## Chlamydomonas reinhardtii Uncharacterized protein (CHLRE_01g010400v5)

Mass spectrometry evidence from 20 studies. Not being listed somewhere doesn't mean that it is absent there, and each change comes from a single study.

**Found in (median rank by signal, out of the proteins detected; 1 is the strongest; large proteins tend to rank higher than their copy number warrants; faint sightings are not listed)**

  cultured cells; no. 580 of 2400 (14 studies, middle half 460 to 760)

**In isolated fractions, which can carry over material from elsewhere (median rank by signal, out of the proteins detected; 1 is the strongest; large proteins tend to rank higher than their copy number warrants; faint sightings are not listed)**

  cultured cells, extracellular vesicles; no. 37 of 1400 (1 study)
  cilia; no. 70 of 1100 (1 study)
  thylakoids, BN-PAGE gel region; no. 95 of 820 (1 study)
  cultured cells, nucleus; no. 120 of 460 (1 study)
  cultured cells, thylakoids; no. 410 of 2200 (1 study)
  cultured cells, thylakoid membranes; no. 310 of 1300 (1 study)